Title: Oryza sativa Os03g0417800 (Protein SPIRAL1-like 1) [Q7Y1L9]

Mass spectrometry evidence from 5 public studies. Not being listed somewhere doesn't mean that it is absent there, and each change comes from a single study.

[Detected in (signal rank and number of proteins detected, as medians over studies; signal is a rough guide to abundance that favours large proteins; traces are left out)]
• leaf  #1300 of 5300 (2 studies, 620 to 2000)
• seed  #1800 of 6000 (1 study)
• cultured cells  #1100 of 1900 (1 study)
• seedling  #2600 of 4200 (1 study)